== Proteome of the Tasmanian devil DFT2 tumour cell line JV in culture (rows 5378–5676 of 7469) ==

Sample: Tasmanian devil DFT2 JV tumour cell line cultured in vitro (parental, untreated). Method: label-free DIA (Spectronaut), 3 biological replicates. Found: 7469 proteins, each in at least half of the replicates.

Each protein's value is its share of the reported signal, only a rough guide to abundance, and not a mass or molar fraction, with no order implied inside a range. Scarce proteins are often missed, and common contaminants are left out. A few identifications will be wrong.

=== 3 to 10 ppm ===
- A0A7N4NJN8, Death domain-containing protein
- A0A7N4NJX2, Tetratricopeptide repeat protein 38
- A0A7N4NUI9, ATPase H+ transporting accessory protein 1
- A0A7N4NV98, receptor protein-tyrosine kinase
- A0A7N4PGV6, Chorein N-terminal domain-containing protein
- A0A7N4PS66, Transmembrane protein 260
- ABHD5, Abhydrolase domain containing 5, lysophosphatidic acid acyltransferase
- AEBP1, F5/8 type C domain-containing protein
- ALDH1L1, 10-formyltetrahydrofolate dehydrogenase
- ANAPC2, Anaphase-promoting complex subunit 2
- ANKRD44, Ankyrin repeat domain 44
- ANKRD50, Ankyrin repeat domain containing 50
- AP4M1, AP-4 complex subunit mu-1
- AP5Z1, Adaptor related protein complex 5 subunit zeta 1
- APEX2, DNA-(apurinic or apyrimidinic site) endonuclease
- ARHGAP23, Rho GTPase activating protein 23
- ARHGEF4, Rho guanine nucleotide exchange factor 4
- ARL5B, ADP ribosylation factor like GTPase 5B
- ARSB, Arylsulfatase B
- ASF1B, Anti-silencing function 1B histone chaperone
- ATG2A, Autophagy related 2A
- ATG9A, Autophagy-related protein 9
- ATP9B, Phospholipid-transporting ATPase
- BCL2L1, Bcl-2-like protein 1
- BLOC1S4, Biogenesis of lysosomal organelles complex 1 subunit 4
- BLTP2, Bridge-like lipid transfer protein family member 2
- BRAF, non-specific serine/threonine protein kinase
- BRD8, Bromodomain containing 8
- BTBD1, BTB domain containing 1
- C19orf47, Chromosome 19 open reading frame 47
- C1H9orf40, Putative WW-binding domain-containing protein
- C1orf35, Chromosome 1 open reading frame 35
- C1QTNF6, C1q and TNF related 6
- C2CD2L, C2CD2 like
- C2orf49, Ashwin
- C6orf120, Chromosome 6 open reading frame 120
- C7orf25, Chromosome 7 open reading frame 25
- CAMK2D, calcium/calmodulin-dependent protein kinase
- CAMSAP1, Calmodulin regulated spectrin associated protein 1
- CCS, Superoxide dismutase copper chaperone
- CDAN1, Codanin 1
- CDCA2, PP1-binding domain-containing protein
- CDCA5, Cell division cycle associated 5
- CEBPB, CCAAT enhancer binding protein beta
- CEP250, Centrosome-associated protein CEP250
- CGRRF1, RING-type domain-containing protein
- CHEK1, Serine/threonine-protein kinase Chk1
- CHPF, Hexosyltransferase
- CHTF18, Chromosome transmission fidelity factor 18
- CNNM4, Metal transporter
- CNST, Consortin, connexin sorting protein
- COL3A1, Collagen type III alpha 1 chain
- COMMD1, COMM domain-containing protein 1
- COPZ2, Coatomer subunit zeta
- COQ7, 5-demethoxyubiquinone hydroxylase, mitochondrial
- COX16, Cytochrome c oxidase assembly protein COX16 homolog, mitochondrial
- CPLANE2, Ciliogenesis and planar polarity effector 2
- CSKMT, Citrate synthase lysine methyltransferase
- CTDNEP1, CTD nuclear envelope phosphatase 1
- CWC25, CWC25 spliceosome associated protein homolog
- CYTH3, Cytohesin 3
- DAP, Death associated protein
- DCP1B, 5'-(N(7)-methylguanosine 5'-triphospho)-[mRNA] hydrolase
- DDR2, receptor protein-tyrosine kinase
- DDX31, ATP-dependent RNA helicase
- DGAT1, O-acyltransferase
- DGKQ, Diacylglycerol kinase
- DGKZ, Diacylglycerol kinase
- DIP2A, DMAP1-binding domain-containing protein
- DMXL1, Dmx like 1
- DNAJB14, DnaJ heat shock protein family (Hsp40) member B14
- DNAJC17, DnaJ heat shock protein family (Hsp40) member C17
- DNTTIP1, Deoxynucleotidyltransferase terminal-interacting protein 1
- DPAGT1, UDP-N-acetylglucosamine--dolichyl-phosphate N-acetylglucosaminephosphotransferase
- DPY19L3, Dpy-19 like C-mannosyltransferase 3
- DUS3L, tRNA-dihydrouridine(47) synthase
- DUSP11, RNA/RNP complex-1-interacting phosphatase
- EDRF1, Erythroid differentiation regulatory factor 1
- ELP4, Elongator complex protein 4
- ERI1, Exoribonuclease 1
- ETS1, ETS proto-oncogene 1, transcription factor
- ETV6, ETS variant transcription factor 6
- EVI5L, Rab-GAP TBC domain-containing protein
- EXTL3, Exostosin like glycosyltransferase 3
- FADS3, Fatty acid desaturase 3
- FAM219A, Family with sequence similarity 219 member A
- FAM3C, ILEI/PANDER domain-containing protein
- FAM89A, Family with sequence similarity 89 member A
- FBXL18, F-box and leucine rich repeat protein 18
- FBXO28, F-box protein 28
- FCGR2B, Ig-like domain-containing protein
- FITM1, Fat storage-inducing transmembrane protein 1
- FLVCR1, FLVCR heme transporter 1
- FRMD6, FERM domain-containing protein
- FUT4, Fucosyltransferase
- G3VKY6, GCF C-terminal domain-containing protein
- G3W3N2, Transport and golgi organization 2 homolog
- G3WJI1, Eukaryotic translation initiation factor 4E nuclear import factor 1
- G3WKP0, Protein phosphatase 1 regulatory subunit 12B
- GALT, Galactose-1-phosphate uridylyltransferase
- GFER, Sulfhydryl oxidase
- GK5, Putative glycerol kinase 5
- GLS2, glutaminase
- GLT1D1, Glycosyltransferase 1 domain containing 1
- GTF2A2, Transcription initiation factor IIA gamma chain
- HAUS1, HAUS augmin like complex subunit 1
- HAUS6, HAUS augmin-like complex subunit 6 N-terminal domain-containing protein
- HDAC8, Histone deacetylase 8
- HEATR5A, HEAT repeat containing 5A
- HEMK1, HemK methyltransferase family member 1
- HINT2, Histidine triad nucleotide binding protein 2
- HINT3, Histidine triad nucleotide binding protein 3
- HMG20A, High mobility group 20A
- HOMER1, Homer scaffold protein 1
- HSF1, Heat shock transcription factor 1
- IKBKB, IkappaB kinase
- ILRUN, Inflammation and lipid regulator with UBA-like and NBR1-like domains
- INTS12, Integrator complex subunit 12
- IP6K1, Kinase
- ITCH, E3 ubiquitin-protein ligase
- ITFG1, Integrin alpha FG-GAP repeat containing 1
- ITIH2, Inter-alpha-trypsin inhibitor heavy chain 2
- ITPR2, Inositol 1,4,5-trisphosphate receptor
- JMJD1C, Jumonji domain containing 1C
- KAT6B, histone acetyltransferase
- KDM4A, [histone H3]-trimethyl-L-lysine(9) demethylase
- KIAA1755, KIAA1755
- KIF13A, Kinesin family member 13A
- KIF1B, Kinesin family member 1B
- KIF1C, Kinesin motor domain-containing protein
- KSR1, non-specific serine/threonine protein kinase
- L3MBTL2, Lethal(3)malignant brain tumor-like protein 2
- LARP6, La ribonucleoprotein 6, translational regulator
- LDB1, LIM domain binding 1
- LENG8, Leukocyte receptor cluster member 8
- LOC100924681, SAM domain-containing protein
- LOC100926515, Acyl-coenzyme A oxidase
- LOC100927532, Caspase family p20 domain-containing protein
- LOC100931944, Poly(ADP-ribose) polymerase family member 12
- LOC100934717, Pericentrin/AKAP-450 centrosomal targeting domain-containing protein
- LOC100934823, Wiskott-Aldrich syndrome protein family member
- LOC100935065, Prefoldin subunit 3
- LOC105750810, Nucleoside diphosphate kinase-like domain-containing protein
- LOC116419759, Cytochrome b5 heme-binding domain-containing protein
- LOXL3, Lysyl oxidase homolog
- LTBR, Lymphotoxin beta receptor
- LYPLAL1, palmitoyl-protein hydrolase
- MACO1, Macoilin
- MAD2L1BP, MAD2L1 binding protein
- MALT1, MALT1 paracaspase
- MAN1C1, alpha-1,2-Mannosidase
- MAOA, Amine oxidase
- MAP1B, Microtubule associated protein 1B
- MAP3K5, mitogen-activated protein kinase kinase kinase
- MAST2, non-specific serine/threonine protein kinase
- MBLAC1, Metallo-beta-lactamase domain-containing protein 1
- MBOAT2, Membrane bound O-acyltransferase domain containing 2
- MCL1, MCL1 apoptosis regulator, BCL2 family member
- MCM3AP, PCI domain-containing protein
- MCOLN1, Mucolipin TRP cation channel 1
- MCUB, Calcium uniporter regulatory subunit MCUb
- MDFIC, MyoD family inhibitor domain containing
- MED12L, Mediator complex subunit Med12 domain-containing protein
- MED18, Mediator of RNA polymerase II transcription subunit 18
- MED19, Mediator of RNA polymerase II transcription subunit 19
- MED7, Mediator of RNA polymerase II transcription subunit 7
- MEF2D, Myocyte enhancer factor 2D
- MELK, Maternal embryonic leucine zipper kinase
- MFSD6, Major facilitator superfamily domain containing 6
- MGAT4B, Alpha-1,3-mannosyl-glycoprotein 4-beta-N-acetylglucosaminyltransferase B
- MKLN1, Muskelin 1
- MPHOSPH6, M-phase phosphoprotein 6
- MPPE1, Metallophosphoesterase 1
- MPV17, Mitochondrial inner membrane protein MPV17
- MRM1, rRNA methyltransferase 1, mitochondrial
- MROH1, Maestro heat like repeat family member 1
- MRPL20, Mitochondrial ribosomal protein L20
- MRPS10, Small ribosomal subunit protein uS10m
- MRTFA, Myocardin related transcription factor A
- MTFMT, Methionyl-tRNA formyltransferase, mitochondrial
- MTHFSD, Methenyltetrahydrofolate synthase domain-containing protein
- MTMR10, Myotubularin related protein 10
- MTMR3, Phosphatidylinositol-3-phosphate phosphatase
- NACC2, NACC family member 2
- NCBP2AS2, NCBP2 antisense 2 (head to head)
- NCOA2, Nuclear receptor coactivator
- NDC80, Kinetochore protein NDC80
- NDNF, Protein NDNF
- NDUFAF5, NADH:ubiquinone oxidoreductase complex assembly factor 5
- NECTIN2, Ig-like domain-containing protein
- NEFL, IF rod domain-containing protein
- NEK1, NIMA related kinase 1
- NEO1, Neogenin 1
- NFKBIE, NFKB inhibitor epsilon
- NME4, Nucleoside diphosphate kinase
- NR2C2, Nuclear receptor subfamily 2 group C member 2
- NR3C1, Glucocorticoid receptor
- OPHN1, Oligophrenin-1
- ORC6, Origin recognition complex subunit 6
- ORMDL3, ORMDL sphingolipid biosynthesis regulator 3
- OSBPL6, Oxysterol-binding protein
- OTUD5, ubiquitinyl hydrolase 1
- OXSM, 3-oxoacyl-[acyl-carrier-protein] synthase, mitochondrial
- PALM, Paralemmin
- PAPPA, Pappalysin 1
- PARD3, Par-3 family cell polarity regulator
- PCDHGA2, Protocadherin gamma subfamily A, 2
- PCMTD2, Protein-L-isoaspartate (D-aspartate) O-methyltransferase domain containing 2
- PECR, Peroxisomal trans-2-enoyl-CoA reductase
- PEX12, Peroxisome assembly protein 12
- PHF10, PHD finger protein 10
- PHF23, PHD finger protein 23
- PHKA2, Phosphorylase b kinase regulatory subunit
- PIK3R3, Phosphoinositide-3-kinase regulatory subunit 3
- PIR, Pirin
- PKNOX2, PBX/knotted 1 homeobox 2
- PLA2G7, 1-alkyl-2-acetylglycerophosphocholine esterase
- PMF1, Polyamine modulated factor 1
- POGZ, Pogo transposable element derived with ZNF domain
- POLA2, DNA polymerase alpha subunit B
- POLR3H, DNA-directed RNA polymerase subunit
- POU3F2, POU domain protein
- PRCC, Proline rich mitotic checkpoint control factor
- PRKAB2, Association with the SNF1 complex (ASC) domain-containing protein
- PTPRJ, protein-tyrosine-phosphatase
- PUS10, tRNA pseudouridine(55) synthase
- PYGO2, Pygopus family PHD finger 2
- QRSL1, Glutamyl-tRNA(Gln) amidotransferase subunit A, mitochondrial
- RAB3A, Ras-related protein Rab-3
- RAD17, RAD17 checkpoint clamp loader component
- RADIL, Rap associating with DIL domain
- RBM43, RRM domain-containing protein
- RBMX2, RRM domain-containing protein
- RFK, riboflavin kinase
- RNF14, RBR-type E3 ubiquitin transferase
- RPP14, Ribonuclease P/MRP subunit p14
- RPP38, Ribonuclease P/MRP subunit p38
- RPS6KC1, non-specific serine/threonine protein kinase
- RRM2B, Ribonucleotide reductase regulatory TP53 inducible subunit M2B
- RSRC2, Arginine and serine rich coiled-coil 2
- RTF2, Replication termination factor 2
- RXRA, Retinoic acid receptor RXR
- SARAF, Store-operated calcium entry-associated regulatory factor
- SC5D, Fatty acid hydroxylase domain-containing protein
- SCAP, Sterol regulatory element-binding protein cleavage-activating protein
- SETD2, [histone H3]-lysine(36) N-trimethyltransferase
- SETDB1, SET domain bifurcated histone lysine methyltransferase 1
- SHB, SH2 domain containing adaptor protein B
- SIKE1, Suppressor of IKBKE 1
- SKA1, Spindle and kinetochore-associated protein 1
- SLC23A2, Solute carrier family 23 member 2
- SLC25A4, ADP/ATP translocase
- SLC35F1, Solute carrier family 35 member F1
- SLITRK6, LRRCT domain-containing protein
- SMARCA2, SWI/SNF related, matrix associated, actin dependent regulator of chromatin, subfamily a, member 2
- SOS2, SOS Ras/Rho guanine nucleotide exchange factor 2
- SP1, Sp1 transcription factor
- SPAG1, Sperm associated antigen 1
- SRFBP1, Serum response factor-binding protein 1
- STAT2, Signal transducer and activator of transcription
- STEEP1, STING ER exit protein
- STON1, Stonin-1
- STXBP6, Syntaxin binding protein 6
- TAB2, TGF-beta activated kinase 1 (MAP3K7) binding protein 2
- TAPT1, Transmembrane anterior posterior transformation 1
- TBCK, TBC1 domain containing kinase
- TCF20, Transcription factor 20
- TDRD9, Tudor domain containing 9
- TFE3, Transcription factor binding to IGHM enhancer 3
- TGFBR1, receptor protein serine/threonine kinase
- TLK2, Tousled like kinase 2
- TM2D3, TM2 domain containing 3
- TMBIM4, Transmembrane BAX inhibitor motif containing 4
- TMEM167B, Protein kish
- TMEM39A, Transmembrane protein 39A
- TPST2, Protein-tyrosine sulfotransferase
- TRAPPC9, Trafficking protein particle complex 9
- TRIM59, Tripartite motif containing 59
- TRIP6, Thyroid hormone receptor interactor 6
- TRMT61A, tRNA (adenine(58)-N(1))-methyltransferase catalytic subunit TRMT61A
- UBAC1, Ubiquitin-associated domain-containing protein 1
- UBE2J1, Ubiquitin conjugating enzyme E2 J1
- UBXN2A, UBX domain protein 2A
- UBXN6, UBX domain protein 6
- UCK1, Uridine-cytidine kinase
- UHRF1, E3 ubiquitin-protein ligase UHRF
- USP19, Ubiquitin specific peptidase 19
- USP25, Ubiquitin specific peptidase 25
- USP33, ubiquitinyl hydrolase 1
- UTP11, U3 small nucleolar RNA-associated protein 11
- VARS2, valine--tRNA ligase
- VPS52, Vacuolar protein sorting-associated protein 52 homolog
- VSIG10, V-set and immunoglobulin domain containing 10
- WDR13, WD repeat domain 13
- ZBTB2, Zinc finger and BTB domain containing 2
- ZCCHC17, Zinc finger CCHC-type containing 17
- ZER1, Zyg-11 related cell cycle regulator
- ZMYND11, Zinc finger MYND-type containing 11
- ZNF804A, C2H2-type domain-containing protein